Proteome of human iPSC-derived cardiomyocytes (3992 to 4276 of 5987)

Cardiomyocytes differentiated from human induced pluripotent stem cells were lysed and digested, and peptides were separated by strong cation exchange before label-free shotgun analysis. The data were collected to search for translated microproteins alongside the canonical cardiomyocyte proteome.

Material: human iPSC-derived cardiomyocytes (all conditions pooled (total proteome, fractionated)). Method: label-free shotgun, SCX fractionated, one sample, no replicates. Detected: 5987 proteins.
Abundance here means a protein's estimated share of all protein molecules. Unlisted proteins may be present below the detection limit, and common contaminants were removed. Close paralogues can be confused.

3992. PPM1F, Protein phosphatase 1F: 4.1 ppm
3993. EML4, Echinoderm microtubule-associated protein-like 4: 4.1 ppm
3994. SCN4A, Sodium channel protein type 4 subunit alpha: 4.1 ppm
3995. CCDC28B, Coiled-coil domain-containing protein 28B: 4.1 ppm
3996. ADAD1, Adenosine deaminase domain-containing protein 1: 4.1 ppm
3997. GOLGA3, Golgin subfamily A member 3: 4.1 ppm
3998. UBE2J1, Ubiquitin-conjugating enzyme E2 J1: 4.1 ppm
3999. CLCA1, Calcium-activated chloride channel regulator 1: 4.1 ppm
4000. MTOR, Serine/threonine-protein kinase mTOR: 4.1 ppm
4001. PRKCI, Protein kinase C iota type: 4.1 ppm
4002. CDC27, Cell division cycle protein 27 homolog: 4.1 ppm
4003. PMF1, Polyamine-modulated factor 1: 4.1 ppm
4004. FOXP1, Forkhead box protein P1: 4.1 ppm
4005. EPN2, Epsin-2: 4.1 ppm
4006. SURF6, Surfeit locus protein 6: 4.1 ppm
4007. TRAF3IP1, TRAF3-interacting protein 1: 4.1 ppm
4008. ANK2: 4.1 ppm
4009. PISD, Phosphatidylserine decarboxylase proenzyme, mitochondrial: 4.1 ppm
4010. ALDH16A1, Aldehyde dehydrogenase family 16 member A1: 4.1 ppm
4011. HEPH, Hephaestin: 4.1 ppm
4012. KIAA1586, E3 SUMO-protein ligase KIAA1586: 4 ppm
4013. DDX54, ATP-dependent RNA helicase DDX54: 4 ppm
4014. EPB41, Protein 4.1: 4 ppm
4015. EPM2A, Laforin: 4 ppm
4016. CASZ1, Zinc finger protein castor homolog 1: 4 ppm
4017. LPCAT3, Lysophospholipid acyltransferase 5: 4 ppm
4018. TERF1, Telomeric repeat-binding factor 1: 4 ppm
4019. ARFGEF2, Brefeldin A-inhibited guanine nucleotide-exchange protein 2: 4 ppm
4020. ACOX2, Peroxisomal acyl-coenzyme A oxidase 2: 4 ppm
4021. APOL2, Apolipoprotein L2: 4 ppm
4022. TOP2A, DNA topoisomerase 2-alpha: 4 ppm
4023. OGFOD3, 2-oxoglutarate and iron-dependent oxygenase domain-containing protein 3: 4 ppm
4024. OLFML3, Olfactomedin-like protein 3: 4 ppm
4025. FAT1, Protocadherin Fat 1: 4 ppm
4026. MAGI1, Membrane-associated guanylate kinase, WW and PDZ domain-containing protein 1: 4 ppm
4027. TYMS, Thymidylate synthase: 4 ppm
4028. DNAH8, Dynein axonemal heavy chain 8: 3.9 ppm
4029. MRPL32, Large ribosomal subunit protein bL32m: 3.9 ppm
4030. UBE2O, (E3-independent) E2 ubiquitin-conjugating enzyme: 3.9 ppm
4031. D2HGDH, D-2-hydroxyglutarate dehydrogenase, mitochondrial: 3.9 ppm
4032. TSPAN9, Tetraspanin-9: 3.9 ppm
4033. TIMM8B, Mitochondrial import inner membrane translocase subunit Tim8 B: 3.9 ppm
4034. PRPF40B, Pre-mRNA-processing factor 40 homolog B: 3.9 ppm
4035. GPR107, Protein GPR107: 3.9 ppm
4036. HDDC2, 5'-deoxynucleotidase HDDC2: 3.9 ppm
4037. PARP15, Protein mono-ADP-ribosyltransferase PARP15: 3.9 ppm
4038. GAS6, Growth arrest-specific protein 6: 3.9 ppm
4039. UQCC3, Ubiquinol-cytochrome-c reductase complex assembly factor 3: 3.9 ppm
4040. ELOA, Elongin-A: 3.9 ppm
4041. NPFFR2, Neuropeptide FF receptor 2: 3.9 ppm
4042. BICD2, Protein bicaudal D homolog 2: 3.9 ppm
4043. MALSU1, Mitochondrial assembly of ribosomal large subunit protein 1: 3.9 ppm
4044. MTA3, Metastasis-associated protein MTA3: 3.9 ppm
4045. NMD3, 60S ribosomal export protein NMD3: 3.9 ppm
4046. UNC13C, Protein unc-13 homolog C: 3.9 ppm
4047. MKI67, Proliferation marker protein Ki-67: 3.9 ppm
4048. EHHADH, Peroxisomal bifunctional enzyme: 3.9 ppm
4049. HIVEP1, Zinc finger protein 40: 3.9 ppm
4050. EFNB3, Ephrin-B3: 3.9 ppm
4051. FYCO1, FYVE and coiled-coil domain-containing protein 1: 3.9 ppm
4052. PHF6, PHD finger protein 6: 3.9 ppm
4053. NT5DC1, 5'-nucleotidase domain-containing protein 1: 3.9 ppm
4054. MPHOSPH10, U3 small nucleolar ribonucleoprotein protein MPP10: 3.9 ppm
4055. L3HYPDH, Trans-3-hydroxy-L-proline dehydratase: 3.9 ppm
4056. YJU2, Splicing factor YJU2: 3.9 ppm
4057. KDM4B, Lysine-specific demethylase 4B: 3.9 ppm
4058. LRSAM1, E3 ubiquitin-protein ligase LRSAM1: 3.9 ppm
4059. DEF6, Differentially expressed in FDCP 6 homolog: 3.9 ppm
4060. BCL11B, B-cell lymphoma/leukemia 11B: 3.9 ppm
4061. SPC25, Kinetochore protein Spc25: 3.9 ppm
4062. KMT2A, Histone-lysine N-methyltransferase 2A: 3.9 ppm
4063. SHROOM2, Protein Shroom2: 3.9 ppm
4064. HEATR1, HEAT repeat-containing protein 1: 3.8 ppm
4065. SUGCT, Succinyl-CoA:glutarate CoA-transferase: 3.8 ppm
4066. MDC1, Mediator of DNA damage checkpoint protein 1: 3.8 ppm
4067. CNOT10, CCR4-NOT transcription complex subunit 10: 3.8 ppm
4068. LMNTD1, Lamin tail domain-containing protein 1: 3.8 ppm
4069. DLGAP4, Disks large-associated protein 4: 3.8 ppm
4070. CAMK2G, Calcium/calmodulin-dependent protein kinase type II subunit gamma: 3.8 ppm
4071. SNX24, Sorting nexin-24: 3.8 ppm
4072. SLC30A3, Probable proton-coupled zinc antiporter SLC30A3: 3.8 ppm
4073. RNF170, E3 ubiquitin-protein ligase RNF170: 3.8 ppm
4074. UNC79, Protein unc-79 homolog: 3.8 ppm
4075. NUDT8, Mitochondrial coenzyme A diphosphatase NUDT8: 3.8 ppm
4076. EXD2, Exonuclease 3'-5' domain-containing protein 2: 3.7 ppm
4077. PAIP2, Polyadenylate-binding protein-interacting protein 2: 3.7 ppm
4078. SLC25A21, Mitochondrial 2-oxodicarboxylate carrier: 3.7 ppm
4079. KIAA0825, Uncharacterized protein KIAA0825: 3.7 ppm
4080. AFM, Afamin: 3.7 ppm
4081. YY1, Transcriptional repressor protein YY1: 3.7 ppm
4082. TRIM5, Tripartite motif-containing protein 5: 3.7 ppm
4083. ZNF704, Zinc finger protein 704: 3.7 ppm
4084. GPKOW, G-patch domain and KOW motifs-containing protein: 3.7 ppm
4085. TRIM27, Zinc finger protein RFP: 3.7 ppm
4086. CSMD2, CUB and sushi domain-containing protein 2: 3.7 ppm
4087. PITHD1, PITH domain-containing protein 1: 3.7 ppm
4088. NUDCD1, NudC domain-containing protein 1: 3.7 ppm
4089. HABP2, Factor VII-activating protease: 3.7 ppm
4090. RETSAT, All-trans-retinol 13,14-reductase: 3.7 ppm
4091. SCAF1, Splicing factor, arginine/serine-rich 19: 3.7 ppm
4092. SIRPD, Signal-regulatory protein delta: 3.7 ppm
4093. C19orf53, Leydig cell tumor 10 kDa protein homolog: 3.7 ppm
4094. CDC42EP3, Cdc42 effector protein 3: 3.7 ppm
4095. C2CD5, C2 domain-containing protein 5: 3.7 ppm
4096. ESF1, ESF1 homolog: 3.7 ppm
4097. ALPK2, Alpha-protein kinase 2: 3.7 ppm
4098. TRMT1L, tRNA (guanine(27)-N(2))-dimethyltransferase: 3.7 ppm
4099. NFIB, Nuclear factor 1: 3.7 ppm
4100. PUM1, Pumilio homolog 1: 3.7 ppm
4101. CORIN, Atrial natriuretic peptide-converting enzyme: 3.7 ppm
4102. NCAPG2, Condensin-2 complex subunit G2: 3.7 ppm
4103. CPEB4, Cytoplasmic polyadenylation element-binding protein 4: 3.6 ppm
4104. HIRA, Protein HIRA: 3.6 ppm
4105. DYNC1I1, Cytoplasmic dynein 1 intermediate chain 1: 3.6 ppm
4106. FAM114A1, Protein NOXP20: 3.6 ppm
4107. NOTUM, Palmitoleoyl-protein carboxylesterase NOTUM: 3.6 ppm
4108. TRAPPC1, Trafficking protein particle complex subunit 1: 3.6 ppm
4109. SLIT2, Slit homolog 2 protein: 3.6 ppm
4110. TINAGL1, Tubulointerstitial nephritis antigen-like: 3.6 ppm
4111. VRK2, Serine/threonine-protein kinase VRK2: 3.6 ppm
4112. ZPR1, Zinc finger protein ZPR1: 3.6 ppm
4113. SP140L, Nuclear body protein SP140-like protein: 3.6 ppm
4114. SLC35F6, Solute carrier family 35 member F6: 3.6 ppm
4115. INTS13, Integrator complex subunit 13: 3.6 ppm
4116. GALNT1, Polypeptide N-acetylgalactosaminyltransferase 1: 3.6 ppm
4117. UBA5, Ubiquitin-like modifier-activating enzyme 5: 3.6 ppm
4118. SLC33A1, Acetyl-coenzyme A transporter 1: 3.6 ppm
4119. NBPF1, NBPF family member NBPF1: 3.6 ppm
4120. TBCC, Tubulin-specific chaperone C: 3.6 ppm
4121. CDKL5, Cyclin-dependent kinase-like 5: 3.6 ppm
4122. EPHA7, Ephrin type-A receptor 7: 3.6 ppm
4123. DROSHA, Ribonuclease 3: 3.6 ppm
4124. GNPAT, Dihydroxyacetone phosphate acyltransferase: 3.6 ppm
4125. CCDC137, Coiled-coil domain-containing protein 137: 3.6 ppm
4126. EGF, Pro-epidermal growth factor: 3.6 ppm
4127. TRABD, TraB domain-containing protein: 3.6 ppm
4128. PPP1R10, Serine/threonine-protein phosphatase 1 regulatory subunit 10: 3.5 ppm
4129. DIAPH1, Protein diaphanous homolog 1: 3.5 ppm
4130. TCEAL3/TCEAL5/TCEAL6, Transcription elongation factor A protein-like 3: 3.5 ppm
4131. AARSD1, Alanyl-tRNA editing protein Aarsd1: 3.5 ppm
4132. TRIM33, E3 ubiquitin-protein ligase TRIM33: 3.5 ppm
4133. CXCL12, Stromal cell-derived factor 1: 3.5 ppm
4134. DHRS7, Dehydrogenase/reductase SDR family member 7: 3.5 ppm
4135. COMMD7, COMM domain-containing protein 7: 3.5 ppm
4136. NAGLU, Alpha-N-acetylglucosaminidase: 3.5 ppm
4137. PDIA5, Protein disulfide-isomerase A5: 3.5 ppm
4138. RABL6, Rab-like protein 6: 3.5 ppm
4139. GLA, Alpha-galactosidase A: 3.5 ppm
4140. SIAE, Sialate O-acetylesterase: 3.5 ppm
4141. PPAN, Suppressor of SWI4 1 homolog: 3.5 ppm
4142. INTS2, Integrator complex subunit 2: 3.5 ppm
4143. CERT1, Ceramide transfer protein: 3.5 ppm
4144. DVL2, Segment polarity protein dishevelled homolog DVL-2: 3.5 ppm
4145. AS3MT, Arsenite methyltransferase: 3.5 ppm
4146. MICU1, Calcium uptake protein 1, mitochondrial: 3.5 ppm
4147. DDX56, Probable ATP-dependent RNA helicase DDX56: 3.5 ppm
4148. RPS6KB1, Ribosomal protein S6 kinase beta-1: 3.5 ppm
4149. COL6A3, Collagen alpha-3(VI) chain: 3.5 ppm
4150. C8orf33, UPF0488 protein C8orf33: 3.5 ppm
4151. PTPN9, Protein-tyrosine-phosphatase: 3.5 ppm
4152. TBX20, T-box transcription factor TBX20: 3.5 ppm
4153. ZNF512B, Zinc finger protein 512B: 3.5 ppm
4154. SLC39A10, Zinc transporter ZIP10: 3.5 ppm
4155. POGLUT2, Protein O-glucosyltransferase 2: 3.5 ppm
4156. RABGEF1, Rab5 GDP/GTP exchange factor: 3.4 ppm
4157. YES1, Tyrosine-protein kinase Yes: 3.4 ppm
4158. CLASP2, CLIP-associating protein 2: 3.4 ppm
4159. POP1, Ribonucleases P/MRP protein subunit POP1: 3.4 ppm
4160. DNAJC2, DnaJ homolog subfamily C member 2: 3.4 ppm
4161. MNAT1, CDK-activating kinase assembly factor MAT1: 3.4 ppm
4162. PIGA, Phosphatidylinositol N-acetylglucosaminyltransferase subunit A: 3.4 ppm
4163. OR4E2, Olfactory receptor 4E2: 3.4 ppm
4164. DNAJB5, DnaJ homolog subfamily B member 5: 3.4 ppm
4165. ARRB1, Beta-arrestin-1: 3.4 ppm
4166. CXXC5, CXXC-type zinc finger protein 5: 3.4 ppm
4167. SLC25A40, Mitochondrial glutathione transporter SLC25A40: 3.4 ppm
4168. CREBBP, CREB-binding protein: 3.4 ppm
4169. GUF1, Translation factor GUF1, mitochondrial: 3.4 ppm
4170. ORC4, Origin recognition complex subunit 4: 3.4 ppm
4171. CUX1, Homeobox protein cut-like 1: 3.4 ppm
4172. FRMD1, FERM domain-containing protein 1: 3.4 ppm
4173. ABCB10, ATP-binding cassette sub-family B member 10, mitochondrial: 3.4 ppm
4174. MPG, DNA-3-methyladenine glycosylase: 3.4 ppm
4175. EMG1, Ribosomal RNA small subunit methyltransferase NEP1: 3.4 ppm
4176. MTMR6, Phosphatidylinositol-3,5-bisphosphate 3-phosphatase MTMR6: 3.4 ppm
4177. LEPR, Leptin receptor: 3.4 ppm
4178. SLC38A2, Sodium-coupled neutral amino acid symporter 2: 3.4 ppm
4179. CCDC168, Leucine-rich repeat transmembrane protein CCDC168: 3.4 ppm
4180. IRF2BP1, Interferon regulatory factor 2-binding protein 1: 3.4 ppm
4181. UPF3B, Regulator of nonsense transcripts 3B: 3.4 ppm
4182. FOXK1, Forkhead box protein K1: 3.4 ppm
4183. ENDOD1, Endonuclease domain-containing 1 protein: 3.4 ppm
4184. LSM14B, Protein LSM14 homolog B: 3.4 ppm
4185. ANGPT1, Angiopoietin-1: 3.4 ppm
4186. CNPY4, Protein canopy homolog 4: 3.3 ppm
4187. MST1, Hepatocyte growth factor-like protein: 3.3 ppm
4188. TNS1, Tensin-1: 3.3 ppm
4189. ABCF3, ATP-binding cassette sub-family F member 3: 3.3 ppm
4190. PLTP, Phospholipid transfer protein: 3.3 ppm
4191. CENPE, Centromere-associated protein E: 3.3 ppm
4192. LEFTY2/LEFTY1, Left-right determination factor 2: 3.3 ppm
4193. TRIM71, E3 ubiquitin-protein ligase TRIM71: 3.3 ppm
4194. OGFR, Opioid growth factor receptor: 3.3 ppm
4195. CRBN, Protein cereblon: 3.3 ppm
4196. FNDC3A, Fibronectin type-III domain-containing protein 3A: 3.3 ppm
4197. GRIN2C, Glutamate receptor ionotropic, NMDA 2C: 3.3 ppm
4198. ZNF346, Zinc finger protein 346: 3.3 ppm
4199. MED13, Mediator of RNA polymerase II transcription subunit 13: 3.3 ppm
4200. CYP17A1, Steroid 17-alpha-hydroxylase/17,20 lyase: 3.3 ppm
4201. PRKAA2, 5'-AMP-activated protein kinase catalytic subunit alpha-2: 3.3 ppm
4202. PPIL2, RING-type E3 ubiquitin-protein ligase PPIL2: 3.3 ppm
4203. KIF23, Kinesin-like protein KIF23: 3.2 ppm
4204. ZNF384, Zinc finger protein 384: 3.2 ppm
4205. MPZL1, Myelin protein zero-like protein 1: 3.2 ppm
4206. SCD, Stearoyl-CoA desaturase: 3.2 ppm
4207. MELTF, Melanotransferrin: 3.2 ppm
4208. MAP3K7, Mitogen-activated protein kinase kinase kinase 7: 3.2 ppm
4209. KSR2/KSR1, Kinase suppressor of Ras 2: 3.2 ppm
4210. PPP6C, Serine/threonine-protein phosphatase 6 catalytic subunit: 3.2 ppm
4211. CLIP1, CAP-Gly domain-containing linker protein 1: 3.2 ppm
4212. ELP1, Elongator complex protein 1: 3.2 ppm
4213. CACHD1, VWFA and cache domain-containing protein 1: 3.2 ppm
4214. RAB3GAP2, Rab3 GTPase-activating protein non-catalytic subunit: 3.2 ppm
4215. MAP2K3, Dual specificity mitogen-activated protein kinase kinase 3: 3.2 ppm
4216. SPTLC2, Serine palmitoyltransferase 2: 3.2 ppm
4217. DPYS, Dihydropyrimidinase: 3.2 ppm
4218. BNIP3L, BCL2/adenovirus E1B 19 kDa protein-interacting protein 3-like: 3.2 ppm
4219. EMSY, BRCA2-interacting transcriptional repressor EMSY: 3.2 ppm
4220. MEAK7, MTOR-associated protein MEAK7: 3.2 ppm
4221. HIP1, Huntingtin-interacting protein 1: 3.2 ppm
4222. MLXIP, MLX-interacting protein: 3.2 ppm
4223. NLE1, Notchless protein homolog 1: 3.2 ppm
4224. MAD1L1, Mitotic spindle assembly checkpoint protein MAD1: 3.2 ppm
4225. PANX1, Pannexin-1: 3.2 ppm
4226. RBBP9, Serine hydrolase RBBP9: 3.2 ppm
4227. DENND5B, DENN domain-containing protein 5B: 3.2 ppm
4228. INTS1, Integrator complex subunit 1: 3.1 ppm
4229. ARFRP1, ADP-ribosylation factor-related protein 1: 3.1 ppm
4230. AP3M1, AP-3 complex subunit mu-1: 3.1 ppm
4231. VPS72, Vacuolar protein sorting-associated protein 72 homolog: 3.1 ppm
4232. PHF20L1, PHD finger protein 20-like protein 1: 3.1 ppm
4233. RNF17, RING finger protein 17: 3.1 ppm
4234. PHKA2, Phosphorylase b kinase regulatory subunit alpha, liver isoform: 3.1 ppm
4235. RNASEH2C, Ribonuclease H2 subunit C: 3.1 ppm
4236. METTL26, Methyltransferase-like 26: 3.1 ppm
4237. CA14, Carbonic anhydrase 14: 3.1 ppm
4238. MIGA2, Mitoguardin 2: 3.1 ppm
4239. RELA, Transcription factor p65: 3.1 ppm
4240. FOXN3, Forkhead box protein N3: 3.1 ppm
4241. SDAD1, Protein SDA1 homolog: 3.1 ppm
4242. TMEM165, Putative divalent cation/proton antiporter TMEM165: 3.1 ppm
4243. MAPK15, Mitogen-activated protein kinase 15: 3.1 ppm
4244. SPART, Spartin: 3.1 ppm
4245. CHD2, Chromodomain-helicase-DNA-binding protein 2: 3 ppm
4246. SYNE1, Nesprin-1: 3 ppm
4247. NFKB2, Nuclear factor NF-kappa-B p100 subunit: 3 ppm
4248. PPP1R12C, Protein phosphatase 1 regulatory subunit 12C: 3 ppm
4249. ABR, Active breakpoint cluster region-related protein: 3 ppm
4250. PALS2, Protein PALS2: 3 ppm
4251. GEN1, Flap endonuclease GEN homolog 1: 3 ppm
4252. TRIM13, E3 ubiquitin-protein ligase TRIM13: 3 ppm
4253. HEATR3, HEAT repeat-containing protein 3: 3 ppm
4254. MVB12A, Multivesicular body subunit 12A: 3 ppm
4255. SCAF4, SR-related and CTD-associated factor 4: 3 ppm
4256. GABPA, GA-binding protein alpha chain: 3 ppm
4257. SDC4, Syndecan-4: 3 ppm
4258. TFB1M, Dimethyladenosine transferase 1, mitochondrial: 3 ppm
4259. OPLAH, 5-oxoprolinase: 3 ppm
4260. EXD1, piRNA biogenesis protein EXD1: 3 ppm
4261. SPAG1, Sperm-associated antigen 1: 3 ppm
4262. HSF1, Heat shock factor protein 1: 3 ppm
4263. TAF9/TAF9B, Transcription initiation factor TFIID subunit 9: 3 ppm
4264. DGKZ, Diacylglycerol kinase zeta: 3 ppm
4265. SPON1, Spondin-1: 3 ppm
4266. NUDT10/NUDT11, Diphosphoinositol polyphosphate phosphohydrolase 3-alpha: 3 ppm
4267. FAM186B, Protein FAM186B: 3 ppm
4268. KIF3A, Kinesin-like protein KIF3A: 2.9 ppm
4269. COG1, Conserved oligomeric Golgi complex subunit 1: 2.9 ppm
4270. NHERF1, Na(+)/H(+) exchange regulatory cofactor NHE-RF1: 2.9 ppm
4271. ITSN2, Intersectin-2: 2.9 ppm
4272. ANKS6, Ankyrin repeat and SAM domain-containing protein 6: 2.9 ppm
4273. PRELID2, PRELI domain-containing protein 2: 2.9 ppm
4274. FRG1, Protein FRG1: 2.9 ppm
4275. GPAT4, Glycerol-3-phosphate acyltransferase 4: 2.9 ppm
4276. CMTR1, Cap-specific mRNA (nucleoside-2'-O-)-methyltransferase 1: 2.9 ppm